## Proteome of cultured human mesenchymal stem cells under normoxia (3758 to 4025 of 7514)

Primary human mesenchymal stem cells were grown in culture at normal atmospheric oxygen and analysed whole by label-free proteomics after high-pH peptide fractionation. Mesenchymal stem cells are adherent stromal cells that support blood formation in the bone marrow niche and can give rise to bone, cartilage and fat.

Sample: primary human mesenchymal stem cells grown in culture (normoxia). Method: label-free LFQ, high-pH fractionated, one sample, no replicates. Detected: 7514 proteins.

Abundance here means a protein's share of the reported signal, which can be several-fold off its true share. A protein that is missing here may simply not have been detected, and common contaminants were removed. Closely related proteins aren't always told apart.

2-oxoisovalerate dehydrogenase subunit alpha, mitochondrial (BCKDHA): 16 ppm; Small ribosomal subunit protein mS25 (MRPS25): 16 ppm; Glutathione hydrolase 5 proenzyme (GGT5): 16 ppm; Cyclin-dependent kinase 9 (CDK9): 16 ppm; Pleckstrin homology-like domain family B member 2 (PHLDB2): 16 ppm; Tumor protein p63-regulated gene 1-like protein (TPRG1L): 16 ppm; Alpha-L-iduronidase (IDUA): 16 ppm; Nucleotide exchange factor SIL1 (SIL1): 16 ppm; Host cell factor 2 (HCFC2): 16 ppm; Metal cation symporter ZIP14 (SLC39A14): 16 ppm; Splicing regulatory glutamine/lysine-rich protein 1 (SREK1): 16 ppm; Ubiquitin carboxyl-terminal hydrolase CYLD (CYLD): 16 ppm; Protein cereblon (CRBN): 16 ppm; DnaJ homolog subfamily C member 21 (DNAJC21): 16 ppm; Haloacid dehalogenase-like hydrolase domain-containing 5 (HDHD5): 16 ppm; Tensin-2 (TNS2): 16 ppm; Cyclin-dependent kinase 17 (CDK17): 16 ppm.
DnaJ homolog subfamily C member 11 (DNAJC11): 16 ppm; Transcription factor E3 (TFE3): 16 ppm; Zinc finger protein 292 (ZNF292): 16 ppm; Chromobox protein homolog 1 (CBX1): 16 ppm; Arylsulfatase A (ARSA): 16 ppm; Protein arginine N-methyltransferase 3 (PRMT3): 16 ppm; U1 small nuclear ribonucleoprotein A (SNRPA): 16 ppm; E3 ubiquitin-protein ligase TRIM38 (TRIM38): 16 ppm; Zinc finger FYVE domain-containing protein 1 (ZFYVE1): 16 ppm; Signal peptide peptidase (HM13): 16 ppm; Coiled-coil domain-containing protein 137 (CCDC137): 16 ppm; Short/branched chain specific acyl-CoA dehydrogenase, mitochondrial (ACADSB): 16 ppm; Mitochondrial import receptor subunit TOM40 homolog (TOMM40): 16 ppm; Cytochrome c oxidase assembly factor 6 homolog (COA6): 16 ppm; Estradiol 17-beta-dehydrogenase 11 (HSD17B11): 16 ppm; E3 ubiquitin-protein ligase PPP1R11 (PPP1R11): 16 ppm; Myeloid cell nuclear differentiation antigen (MNDA): 16 ppm.
Anoctamin-6 (ANO6): 16 ppm; Conserved oligomeric Golgi complex subunit 6 (COG6): 16 ppm; Receptor-type tyrosine-protein phosphatase kappa (PTPRK): 16 ppm; ATR-interacting protein (ATRIP): 16 ppm; Nuclear envelope pore membrane protein POM 121C (POM121C): 16 ppm; Bromodomain-containing protein 3 (BRD3): 16 ppm; tRNA (guanine(37)-N(1))-methyltransferase (TRMT5): 16 ppm; BRCA1-associated protein (BRAP): 16 ppm; Atlastin-1 (ATL1): 16 ppm; Polyglutamine-binding protein 1 (PQBP1): 16 ppm; Phosphatidylinositol 3,4,5-trisphosphate 3-phosphatase and dual-specificity protein phosphatase PTEN (PTEN): 16 ppm; E3 ubiquitin-protein ligase RNF25 (RNF25): 16 ppm; Cyclin-dependent kinase 6 (CDK6): 16 ppm; Nuclear receptor-binding factor 2 (NRBF2): 16 ppm; RNA-binding protein 45 (RBM45): 16 ppm; Transcription initiation factor IIB (GTF2B): 16 ppm; Acid ceramidase (ASAH1): 16 ppm.
Guided entry of tail-anchored proteins factor CAMLG (CAMLG): 16 ppm; Probable helicase senataxin (SETX): 16 ppm; Structural maintenance of chromosomes protein 6 (SMC6): 16 ppm; Ankyrin-1 (ANK1): 16 ppm; Cyclin-dependent kinase 13 (CDK13): 16 ppm; La-related protein 6 (LARP6): 16 ppm; Serine/threonine-protein kinase RIO1 (RIOK1): 16 ppm; Progesterone-induced-blocking factor 1 (PIBF1): 16 ppm; MAP kinase-activating death domain protein (MADD): 16 ppm; Geranylgeranyl transferase type-1 subunit beta (PGGT1B): 16 ppm; Inhibitor of Bruton tyrosine kinase (IBTK): 16 ppm; Protein farnesyltransferase subunit beta (FNTB): 16 ppm; Ribose-5-phosphate isomerase (RPIA): 16 ppm; Phosphatidylinositide phosphatase SAC2 (INPP5F): 16 ppm; S1 RNA-binding domain-containing protein 1 (SRBD1): 16 ppm; E3 ubiquitin-protein ligase CBL (CBL): 16 ppm; Vam6/Vps39-like protein (VPS39): 16 ppm.
ATP-dependent Clp protease proteolytic subunit, mitochondrial (CLPP): 16 ppm; WD repeat-containing protein 81 (WDR81): 16 ppm; Proto-oncogene tyrosine-protein kinase Src (SRC): 16 ppm; GPN-loop GTPase 1 (GPN1): 16 ppm; Intermembrane lipid transfer protein VPS13D (VPS13D): 16 ppm; Transcription initiation factor IIE subunit beta (GTF2E2): 16 ppm; Large ribosomal subunit protein bL19m (MRPL19): 16 ppm; Ligand-dependent corepressor (LCOR): 16 ppm; E3 ubiquitin-protein ligase MIB2 (MIB2): 16 ppm; Probable aminopeptidase NPEPL1 (NPEPL1): 16 ppm; Ras-related protein Rab-5A (RAB5A): 16 ppm; Germinal-center associated nuclear protein (MCM3AP): 16 ppm; A-kinase anchor protein 10, mitochondrial (AKAP10): 16 ppm; Core histone macro-H2A.2 (MACROH2A2): 16 ppm; DNA excision repair protein ERCC-6-like (ERCC6L): 16 ppm; General transcription factor IIH subunit 1 (GTF2H1): 16 ppm; E3 ubiquitin-protein ligase RING2 (RNF2): 16 ppm.
GRB2-associated-binding protein 2 (GAB2): 16 ppm; ATP synthase F(0) complex subunit 8 (MT-ATP8): 16 ppm; WD repeat-containing protein 75 (WDR75): 16 ppm; Peflin (PEF1): 16 ppm; Neurochondrin (NCDN): 16 ppm; A-kinase anchor protein 17A (AKAP17A): 16 ppm; Ubiquitin carboxyl-terminal hydrolase BAP1 (BAP1): 16 ppm; MORC family CW-type zinc finger protein 3 (MORC3): 16 ppm; Putative RNA-binding protein 15B (RBM15B): 16 ppm; Vacuolar-sorting protein SNF8 (SNF8): 16 ppm; Ankyrin repeat domain-containing protein 50 (ANKRD50): 16 ppm; WW domain-containing adapter protein with coiled-coil (WAC): 15 ppm; Dehydrogenase/reductase SDR family member 7 (DHRS7): 15 ppm; NADH dehydrogenase [ubiquinone] 1 beta subcomplex subunit 1 (NDUFB1): 15 ppm; Ribonuclease P protein subunit p25-like protein (RPP25L): 15 ppm; E3 ubiquitin-protein ligase RNF113A (RNF113A): 15 ppm; Protein max (MAX): 15 ppm.
m-AAA protease-interacting protein 1, mitochondrial (MAIP1): 15 ppm; Lysophosphatidylserine lipase ABHD12 (ABHD12): 15 ppm; Chronophin (PDXP): 15 ppm; NF-kappa-B inhibitor beta (NFKBIB): 15 ppm; A-kinase anchor protein 8-like (AKAP8L): 15 ppm; Alpha-galactosidase A (GLA): 15 ppm; Kinetochore protein Spc24 (SPC24): 15 ppm; Delta(24)-sterol reductase (DHCR24): 15 ppm; Acidic fibroblast growth factor intracellular-binding protein (FIBP): 15 ppm; Zinc finger C3HC-type protein 1 (ZC3HC1): 15 ppm; Glycerophosphocholine phosphodiesterase GPCPD1 (GPCPD1): 15 ppm; Peroxisomal acyl-coenzyme A oxidase 3 (ACOX3): 15 ppm; DET1- and DDB1-associated protein 1 (DDA1): 15 ppm; Carboxypeptidase Q (CPQ): 15 ppm; Inactive phospholipase C-like protein 2 (PLCL2): 15 ppm; Tudor domain-containing protein 3 (TDRD3): 15 ppm; YTH domain-containing family protein 1 (YTHDF1): 15 ppm.
Lariat debranching enzyme (DBR1): 15 ppm; Mitochondrial glutamate carrier 1 (SLC25A22): 15 ppm; Glucose 1,6-bisphosphate synthase (PGM2L1): 15 ppm; Stromal membrane-associated protein 1 (SMAP1): 15 ppm; Nonsense-mediated mRNA decay factor SMG9 (SMG9): 15 ppm; Transportin-2 (TNPO2): 15 ppm; Large ribosomal subunit protein bL9m (MRPL9): 15 ppm; Protein FAM118B (FAM118B): 15 ppm; Large ribosomal subunit protein mL62 (MRPL58): 15 ppm; Autophagy protein 5 (ATG5): 15 ppm; GPALPP motifs-containing protein 1 (GPALPP1): 15 ppm; Collagen alpha-1(VIII) chain (COL8A1): 15 ppm; DNA-directed RNA polymerase III subunit RPC4 (POLR3D): 15 ppm; Phosphatidylinositol-3-phosphate phosphatase MTMR1 (MTMR1): 15 ppm; Zinc finger protein-like 1 (ZFPL1): 15 ppm; RING finger protein unkempt homolog (UNK): 15 ppm; Adenosine 3'-phospho 5'-phosphosulfate transporter 1 (SLC35B2): 15 ppm.
DNA-directed RNA polymerase I subunit RPA49 (POLR1E): 15 ppm; Protein DOP1B (DOP1B): 15 ppm; Serine/threonine-protein phosphatase 6 regulatory ankyrin repeat subunit C (ANKRD52): 15 ppm; Sorting nexin-8 (SNX8): 15 ppm; Replication factor C subunit 2 (RFC2): 15 ppm; Geranylgeranyl pyrophosphate synthase (GGPS1): 15 ppm; GATOR2 complex protein MIOS (MIOS): 15 ppm; mRNA-capping enzyme (RNGTT): 15 ppm; Survival of motor neuron-related-splicing factor 30 (SMNDC1): 15 ppm; Protein 4.1 (EPB41): 15 ppm; SAP30-binding protein (SAP30BP): 15 ppm; Pyridine nucleotide-disulfide oxidoreductase domain-containing protein 1 (PYROXD1): 15 ppm; M-phase phosphoprotein 8 (MPHOSPH8): 15 ppm; Pro-interleukin-16 (IL16): 15 ppm; DNA polymerase alpha subunit B (POLA2): 15 ppm; Cytochrome P450 20A1 (CYP20A1): 15 ppm; Ubiquitin-like protein 7 (UBL7): 15 ppm.
Vesicle transport protein SEC20 (BNIP1): 15 ppm; Centriolin (CNTRL): 15 ppm; N-acetylgalactosamine kinase (GALK2): 15 ppm; tRNA (adenine(58)-N(1))-methyltransferase catalytic subunit TRMT61A (TRMT61A): 15 ppm; RNA ligase 1 (RLIG1): 15 ppm; Nucleoporin NUP42 (NUP42): 15 ppm; WW domain-containing transcription regulator protein 1 (WWTR1): 15 ppm; Histone-lysine N-methyltransferase 2D (KMT2D): 15 ppm; Ras-related protein R-Ras2 (RRAS2): 15 ppm; 5'-AMP-activated protein kinase subunit gamma-1 (PRKAG1): 15 ppm; GH3 domain-containing protein (GHDC): 15 ppm; TNF receptor-associated factor 2 (TRAF2): 15 ppm; Mitochondrial inner membrane protein OXA1L (OXA1L): 15 ppm; Ras-related protein Rab-4A (RAB4A): 15 ppm; Gamma-glutamyl hydrolase (GGH): 15 ppm; Plexin-A1 (PLXNA1): 15 ppm; Amyloid beta precursor protein binding family B member 2 (APBB2): 15 ppm.
Large ribosomal subunit protein mL50 (MRPL50): 15 ppm; DENN domain-containing protein 5A (DENND5A): 15 ppm; Forkhead box protein K2 (FOXK2): 15 ppm; Coiled-coil domain-containing protein 102A (CCDC102A): 15 ppm; OTU domain-containing protein 7B (OTUD7B): 15 ppm; NAD-dependent protein deacetylase sirtuin-2 (SIRT2): 15 ppm; Pleckstrin homology domain-containing family A member 5 (PLEKHA5): 15 ppm; Methionine synthase reductase (MTRR): 15 ppm; GRAM domain-containing protein 2B (GRAMD2B): 15 ppm; Protein AAR2 homolog (AAR2): 15 ppm; Granule associated Rac and RHOG effector protein 1 (GARRE1): 15 ppm; Conserved oligomeric Golgi complex subunit 8 (COG8): 15 ppm; Calcium-binding and coiled-coil domain-containing protein 2 (CALCOCO2): 15 ppm; Coiled-coil and C2 domain-containing protein 1B (CC2D1B): 15 ppm; PITH domain-containing protein 1 (PITHD1): 15 ppm; Chromodomain-helicase-DNA-binding protein 2 (CHD2): 15 ppm; SRSF protein kinase 2 (SRPK2): 15 ppm.
Dihydrofolate reductase (DHFR): 15 ppm; Histone-lysine N-methyltransferase NSD2 (NSD2): 15 ppm; Rho GTPase-activating protein 21 (ARHGAP21): 15 ppm; ETS-related transcription factor Elf-1 (ELF1): 15 ppm; Trafficking protein particle complex subunit 6B (TRAPPC6B): 15 ppm; Leucine--tRNA ligase, mitochondrial (LARS2): 15 ppm; Sorting and assembly machinery component 50 homolog (SAMM50): 15 ppm; E3 ubiquitin-protein ligase UHRF2 (UHRF2): 15 ppm; Vacuolar protein sorting-associated protein 8 homolog (VPS8): 15 ppm; Ribonuclease T2 (RNASET2): 15 ppm; Peptide-N(4)-(N-acetyl-beta-glucosaminyl)asparagine amidase (NGLY1): 15 ppm; Gem-associated protein 2 (GEMIN2): 15 ppm; Selenocysteine insertion sequence-binding protein 2-like (SECISBP2L): 15 ppm; Inositol polyphosphate 4-phosphatase type II (INPP4B): 15 ppm; Protein kinase C iota type (PRKCI): 15 ppm; Gem-associated protein 6 (GEMIN6): 15 ppm; Serine hydroxymethyltransferase, cytosolic (SHMT1): 15 ppm.
Lysine-specific demethylase 6B (KDM6B): 15 ppm; Isobutyryl-CoA dehydrogenase, mitochondrial (ACAD8): 15 ppm; Protein DOP1A (DOP1A): 15 ppm; PHD finger protein 14 (PHF14): 15 ppm; Platelet basic protein (PPBP): 15 ppm; Zinc finger protein 512B (ZNF512B): 15 ppm; D-aminoacyl-tRNA deacylase 1 (DTD1): 15 ppm; Biogenesis of lysosome-related organelles complex 1 subunit 3 (BLOC1S3): 15 ppm; Gasdermin-D (GSDMD): 15 ppm; Mothers against decapentaplegic homolog 3 (SMAD3): 14 ppm; Nuclear factor related to kappa-B-binding protein (NFRKB): 14 ppm; ERI1 exoribonuclease 3 (ERI3): 14 ppm; G protein pathway suppressor 2 (GPS2): 14 ppm; Kinase D-interacting substrate of 220 kDa (KIDINS220): 14 ppm; Leucine-rich repeat and calponin homology domain-containing protein 1 (LRCH1): 14 ppm; Chromodomain-helicase-DNA-binding protein 8 (CHD8): 14 ppm; MLX-interacting protein (MLXIP): 14 ppm.
28S rRNA (cytosine-C(5))-methyltransferase (NSUN5): 14 ppm; Syntaxin-17 (STX17): 14 ppm; E3 ubiquitin-protein ligase TRIM65 (TRIM65): 14 ppm; 2-hydroxyacyl-CoA lyase 1 (HACL1): 14 ppm; Runt-related transcription factor 2 (RUNX2): 14 ppm; Cysteine protease ATG4B (ATG4B): 14 ppm; Kinetochore protein Nuf2 (NUF2): 14 ppm; Ras GTPase-activating protein nGAP (RASAL2): 14 ppm; Bridge-like lipid transfer protein family member 3B (BLTP3B): 14 ppm; DNA-binding protein RFX5 (RFX5): 14 ppm; Centrosomal protein of 89 kDa (CEP89): 14 ppm; TBC1 domain family member 24 (TBC1D24): 14 ppm; Integrator complex subunit 7 (INTS7): 14 ppm; Small ribosomal subunit protein uS2m (MRPS2): 14 ppm; Pre-mRNA-processing factor 17 (CDC40): 14 ppm; Selenoprotein H (SELENOH): 14 ppm; GEM-interacting protein (GMIP): 14 ppm.
Mitotic deacetylase-associated SANT domain protein (MIDEAS): 14 ppm; Zinc finger protein 687 (ZNF687): 14 ppm; Dihydroxyacetone phosphate acyltransferase (GNPAT): 14 ppm; Nuclear body protein SP140-like protein (SP140L): 14 ppm; Upstream-binding protein 1 (UBP1): 14 ppm; Myc-associated zinc finger protein (MAZ): 14 ppm; Protein YIPF5 (YIPF5): 14 ppm; Histone-lysine N-methyltransferase SETD1A (SETD1A): 14 ppm; Small ribosomal subunit protein uS17m (MRPS17): 14 ppm; Small ribosomal subunit protein uS11m (MRPS11): 14 ppm; GDP-Man:Man(3)GlcNAc(2)-PP-Dol alpha-1,2-mannosyltransferase (ALG11): 14 ppm; Transmembrane emp24 domain-containing protein 5 (TMED5): 14 ppm; Lymphokine-activated killer T-cell-originated protein kinase (PBK): 14 ppm; Large ribosomal subunit protein uL3m (MRPL3): 14 ppm; HAUS augmin-like complex subunit 6 (HAUS6): 14 ppm; Craniofacial development protein 1 (CFDP1): 14 ppm; RISC-loading complex subunit TARBP2 (TARBP2): 14 ppm.
Beta-1,4-galactosyltransferase 1 (B4GALT1): 14 ppm; Histone chaperone ASF1A (ASF1A): 14 ppm; Exosome complex component RRP43 (EXOSC8): 14 ppm; Leukosialin (SPN): 14 ppm; Phosphorylase b kinase regulatory subunit alpha, skeletal muscle isoform (PHKA1): 14 ppm; Shiftless antiviral inhibitor of ribosomal frameshifting protein (SHFL): 14 ppm; Lysozyme C (LYZ): 14 ppm; Calcium-activated potassium channel subunit alpha-1 (KCNMA1): 14 ppm; NF-kappa-B inhibitor epsilon (NFKBIE): 14 ppm; Myelin protein zero-like protein 1 (MPZL1): 14 ppm; ATP-dependent RNA helicase DHX8 (DHX8): 14 ppm; Mediator of RNA polymerase II transcription subunit 21 (MED21): 14 ppm; Metaxin-1 (MTX1): 14 ppm.